Hmgb3 – High mobility group protein B3, Mus musculus (entries 1 to 191 of 382)

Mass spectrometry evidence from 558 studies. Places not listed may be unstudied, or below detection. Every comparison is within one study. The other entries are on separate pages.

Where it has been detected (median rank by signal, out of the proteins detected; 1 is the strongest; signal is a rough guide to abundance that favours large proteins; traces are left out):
• inhibitory forebrain neurons | rank 40 of 3800 (1 study)
• embryonic cerebral cortex | rank 220 of 6200 (2 studies, 130 to 320)
• small cell lung cancer cells | rank 280 of 5700 (1 study)
• preMegE bone marrow progenitors | rank 260 of 4200 (1 study)
• pancreatic cancer cells | rank 360 of 7100 (1 study)
• spermatocytes | rank 370 of 7000 (1 study)
• posterior presomitic mesoderm | rank 410 of 7400 (1 study)
• cortical cultures | rank 250 of 2700 (2 studies, 140 to 370)
• cortical cultures (Mus musculus with Human alphaherpesvirus 1) | rank 320 of 4100 (1 study)
• hematopoietic progenitor cells | rank 420 of 6600 (1 study)
• anterior presomitic mesoderm | rank 450 of 7500 (1 study)
• forebrain excitatory neurons | rank 360 of 4700 (1 study)
• neuroblastoma tumor | rank 480 of 8200 (2 studies, 310 to 650)
• ovary | rank 470 of 7900 (1 study)
• preCFU-E bone marrow progenitors | rank 360 of 4400 (1 study)
• femur | rank 440 of 6200 (1 study)
• LSK hematopoietic stem and progenitor cells | rank 220 of 1500 (1 study)
• head | rank 450 of 5800 (1 study)
• leukemia stem cells | rank 480 of 6100 (2 studies, 230 to 730)
• somites | rank 540 of 7500 (1 study)
• spinal cord stem cell cultures | rank 440 of 4900 (1 study)
• forearm bone | rank 500 of 6400 (1 study)
• pelvis | rank 500 of 6100 (1 study)
• neural retina | rank 510 of 6200 (2 studies, 330 to 690)
• Hoxb8 progenitor cells | rank 450 of 4800 (1 study)
• rod photoreceptors | rank 230 of 1100 (1 study)
• embryo head | rank 650 of 7400 (1 study)
• cancer-associated fibroblasts | rank 580 of 5500 (1 study)
• spermatogonia | rank 600 of 5900 (2 studies, 520 to 680)
• cortical neurons | rank 570 of 4900 (9 studies, middle half 400 to 890)
• renal proximal tubule cells | rank 370 of 2000 (1 study)
• activated B cells | rank 730 of 7800 (2 studies, 450 to 1000)
• cortical neurons (Mus musculus with West Nile virus) | rank 590 of 4800 (1 study)
• neocortex | rank 610 of 5100 (1 study)
• lineage-negative bone marrow cells | rank 540 of 4000 (1 study)
• neural progenitor cells | rank 600 of 4600 (2 studies, 300 to 890)
• blood progenitor cells | rank 800 of 8300 (1 study)
• lung tumor | rank 600 of 4400 (1 study)
• bone marrow | rank 510 of 2600 (5 studies, 380 to 1600)
• lung adenocarcinoma cells | rank 740 of 5500 (1 study)
• BMA3.1A7 cells | rank 750 of 5500 (1 study)
• retina | rank 580 of 3100 (15 studies, middle half 260 to 820)
• mammary tumor cells | rank 560 of 2800 (2 studies, 400 to 710)
• fetal liver HSPCs | rank 670 of 3800 (1 study)
• muscle stem cells | rank 860 of 5900 (2 studies, 820 to 890)
• CD4+ T cells | rank 910 of 6600 (8 studies, middle half 690 to 1600)
• induced regulatory T cells | rank 710 of 3800 (1 study)
• MEF cells | rank 830 of 5100 (1 study)
• Hoxb8-derived macrophages | rank 860 of 5100 (2 studies, 170 to 1500)
• lung neutrophils | rank 760 of 4000 (2 studies, 690 to 830)
• hematopoietic stem cells | rank 480 of 1500 (3 studies, 310 to 620)
• neural stem cells | rank 750 of 3600 (4 studies, 75 to 970)
• AML12 cells | rank 810 of 4100 (3 studies, 810 to 1100)
• cardiac outflow tract | rank 1000 of 6200 (1 study)
• bone marrow pro/pre-B cells | rank 830 of 4200 (1 study)
• Ba/F3 cells | rank 920 of 4900 (3 studies, 820 to 1600)
• B16-F10 cells | rank 1200 of 7400 (1 study)
• hepatoma cells | rank 1300 of 8600 (1 study)
• thymus | rank 1200 of 7800 (3 studies, 740 to 1300)
• intestinal epithelial cells | rank 1200 of 7300 (1 study)
• E0771 cells | rank 1100 of 6000 (1 study)
• spleen B cells | rank 1100 of 5900 (2 studies, 1000 to 1200)
• C2C12 cells | rank 1100 of 6100 (2 studies, 1000 to 1200)
• glomerulus | rank 1000 of 5100 (4 studies, 630 to 1600)
• tail tendon | rank 720 of 2300 (1 study)
• bone marrow neutrophils | rank 960 of 4000 (3 studies, 670 to 1500)
• pancreatic cancer organoids | rank 1100 of 5100 (1 study)
• cortical GFP-negative cells | rank 960 of 3900 (2 studies, 380 to 1600)
• quadriceps muscle | rank 1100 of 4700 (2 studies, 660 to 1500)
• pre-B cells | rank 860 of 3000 (2 studies, 700 to 1000)
• intestinal organoids | rank 1100 of 4600 (3 studies, 1000 to 1300)
• morula | rank 1100 of 4300 (2 studies, 700 to 1400)
• mast cells | rank 1400 of 6600 (1 study)
• natural killer cells | rank 1100 of 4600 (1 study)
• marginal zone B cells | rank 1200 of 4900 (1 study)
• splenic marginal zone B cells | rank 1200 of 4900 (1 study)
• cortical projection neurons | rank 640 of 1400 (1 study)
• kidney abscess (Mus musculus with Staphylococcus aureus) | rank 780 of 2100 (1 study)
• calvaria | rank 1200 of 4600 (1 study)
• intestine | rank 1300 of 6000 (4 studies, 390 to 1800)
• jejunum | rank 1000 of 3600 (3 studies, 760 to 1700)
• embryo | rank 1300 of 5400 (2 studies, 660 to 1900)
• spleen | rank 1400 of 6600 (11 studies, middle half 1200 to 1600)
• BV-2 cells | rank 1400 of 6100 (4 studies, 1100 to 3600)
• Paneth cells | rank 1200 of 4600 (1 study)
• abscess interface (Mus musculus with Staphylococcus aureus) | rank 830 of 2200 (1 study)
• splenic red pulp macrophages | rank 1400 of 6400 (1 study)
• Th17 cells | rank 1200 of 4600 (2 studies, 1000 to 1500)
• cardiomyocytes | rank 1400 of 5800 (2 studies, 1200 to 1500)
• lymph node T cells | rank 1500 of 7000 (1 study)
• CD8+ T cells | rank 1500 of 6500 (14 studies, middle half 1300 to 1900)
• forepaw | rank 1100 of 3500 (1 study)
• Hoxb8-FL cells | rank 960 of 2600 (1 study)
• mini-oocytes | rank 1500 of 6000 (1 study)
• glomeruli | rank 1900 of 9700 (1 study)
• paw skin | rank 1600 of 6900 (2 studies, 1500 to 1700)
• podocytes | rank 1400 of 5500 (2 studies, 1400 to 1500)
• Paneth cells (Mus musculus with Salmonella enterica) | rank 1300 of 4600 (1 study)
• reprogrammed hepatocytes | rank 1200 of 3800 (1 study)
• naive CD8+ T cells | rank 1400 of 4700 (2 studies, 1200 to 1500)
• cerebral cortex | rank 1600 of 6800 (7 studies, 240 to 4600)
• RAW264.7 cells (Mus musculus with Streptococcus suis) | rank 1100 of 2800 (1 study)
• primary myoblasts | rank 1400 of 5000 (2 studies, 63 to 2800)
• RAW264.7 cells | rank 1400 of 4900 (5 studies, 820 to 2100)
• pluripotent stem cells | rank 1700 of 7000 (1 study)
• Hoxb8-derived neutrophils | rank 1300 of 3900 (1 study)
• heart left ventricle | rank 1400 of 4600 (4 studies, 710 to 2300)
• activated T cells | rank 980 of 2300 (1 study)
• small intestine epithelium | rank 1300 of 4200 (2 studies, 690 to 2000)
• J774A.1 cells | rank 1600 of 5900 (1 study)
• cone photoreceptors | rank 710 of 1100 (1 study)
• MPC3 cells | rank 1100 of 2500 (1 study)
• muscle satellite cells | rank 1100 of 2700 (1 study)
• Pfa1 embryonic fibroblasts | rank 930 of 1900 (1 study)
• alveolar type 2 cells | rank 1300 of 3700 (1 study)
• immortalized bone marrow-derived macrophages | rank 1400 of 4300 (4 studies, 980 to 2600)
• synovial fluid cells | rank 1200 of 3100 (1 study)
• primary neurons | rank 2100 of 9200 (1 study)
• cytotoxic T cells | rank 1800 of 6600 (5 studies, 1500 to 2200)
• colon (Mus musculus with Citrobacter rodentium) | rank 1500 of 4700 (1 study)
• Hepa 1-6 cells | rank 1800 of 6100 (2 studies, 520 to 3000)
• IMG microglial cells | rank 2000 of 7700 (2 studies, 1600 to 2400)
• primary hepatocytes | rank 1600 of 4900 (2 studies, 1100 to 2100)
• testis | rank 1700 of 5500 (8 studies, middle half 1200 to 1800)
• iKras PDAC cells | rank 1600 of 5100 (1 study)
• large intestine | rank 1900 of 7300 (1 study)
• macrophages | rank 1700 of 5500 (2 studies, 1600 to 1800)
• CGR8 cells | rank 1800 of 6000 (1 study)
• saliva | rank 1200 of 2700 (1 study)
• granulosa cells | rank 1300 of 3200 (1 study)
• spinal cord neural stem cells | rank 1700 of 5400 (1 study)
• heart | rank 1500 of 4200 (26 studies, middle half 1200 to 2000)
• colon | rank 1500 of 4400 (8 studies, middle half 1300 to 1700)
• lung | rank 1800 of 5800 (15 studies, middle half 1400 to 2600)
• CLU177 cells | rank 1500 of 4100 (1 study)
• colon crypt stem cells | rank 950 of 1600 (1 study)
• brown adipose tissue | rank 1600 of 4700 (8 studies, middle half 1200 to 1800)
• MutuDC cells | rank 1900 of 6400 (1 study)
• blastocyst | rank 1600 of 4400 (3 studies, 1100 to 2200)
• osteoclasts | rank 1400 of 3400 (1 study)
• glomerular endothelial cells | rank 1500 of 4000 (1 study)
• Pfa1 cells | rank 1600 of 4100 (1 study)
• tenocytes | rank 1900 of 6200 (1 study)
• olfactory bulb | rank 1500 of 3600 (3 studies, 1200 to 1900)
• bone marrow-derived macrophages | rank 2000 of 6200 (7 studies, 620 to 3800)
• embryonic fibroblasts | rank 1800 of 5000 (23 studies, middle half 1100 to 2300)
• kidney | rank 1900 of 5800 (16 studies, middle half 1700 to 2300)
• GT1-7 cells | rank 1500 of 3700 (1 study)
• Th2 cells | rank 2100 of 7200 (2 studies, 1400 to 2900)
• mIMCD-3 cells | rank 1800 of 5100 (2 studies, 1400 to 2200)
• kidney medullary cells | rank 1700 of 4200 (1 study)
• ileum | rank 1600 of 3800 (2 studies, 850 to 2400)
• skin fibroblasts | rank 1900 of 5400 (1 study)
• small intestine | rank 2000 of 6000 (2 studies)
• LM3 cells | rank 2000 of 5800 (1 study)
• bEnd.3 cells | rank 1900 of 5300 (2 studies, 1600 to 2300)
• colonic mucus | rank 1000 of 1500 (1 study)
• soleus muscle | rank 1900 of 4900 (4 studies, 1000 to 3100)
• blood myeloid cells | rank 2100 of 6000 (1 study)
• left ventricle | rank 1900 of 4800 (5 studies, 1300 to 2900)
• Neuro-2a cells | rank 2200 of 6900 (3 studies, 2100 to 2300)
• intestinal crypts | rank 1700 of 4100 (1 study)
• naive CD4+ T cells | rank 1500 of 3100 (1 study)
• pancreatic epithelial cells | rank 2000 of 5400 (1 study)
• T cells | rank 2100 of 6100 (3 studies, 200 to 3700)
• γδT17 cells | rank 2100 of 6100 (1 study)
• peripheral nerve | rank 1500 of 2900 (1 study)
• peritoneal exudate cells | rank 1900 of 4700 (1 study)
• round spermatids | rank 2200 of 6100 (2 studies, 2100 to 2300)
• retinal progenitor cells | rank 1900 of 4700 (1 study)
• cardiac endothelial cells | rank 1300 of 2100 (1 study)
• colon epithelial cells | rank 2100 of 5800 (4 studies, 1100 to 3000)
• cerebellum | rank 2200 of 6000 (7 studies, 240 to 3600)
• oocytes and preimplantation embryos | rank 1500 of 2600 (1 study)
• subcutaneous adipose tissue | rank 2700 of 8700 (1 study)
• NIH-3T3 cells | rank 2000 of 4900 (7 studies, 560 to 3300)
• kidney (Mus musculus with Mouse kidney parvovirus) | rank 1300 of 2100 (1 study)
• B cells | rank 2400 of 6800 (2 studies, 990 to 3800)
• hypothalamus | rank 2400 of 6700 (4 studies, 1800 to 3500)
• epididymal white adipose tissue | rank 2300 of 6100 (2 studies, 1900 to 2700)
• late 2-cell embryo | rank 2100 of 5200 (2 studies, 2000 to 2200)
• astrocytes | rank 2400 of 6800 (2 studies, 2400 to 2500)
• distal colon | rank 2300 of 6000 (1 study)
• right ventricle | rank 2100 of 4900 (3 studies, 1900 to 2500)
• nucleus accumbens | rank 2200 of 5400 (1 study)
• left atrium | rank 2200 of 5300 (2 studies, 2000 to 2400)
• dorsal root ganglion | rank 2900 of 8800 (2 studies, 2400 to 3300)
• stomach | rank 2700 of 7700 (3 studies, 1200 to 4000)
• preosteoclasts | rank 2300 of 5600 (1 study)
• bone marrow monocytes | rank 2000 of 4100 (1 study)
• T-cell blasts | rank 2000 of 4100 (1 study)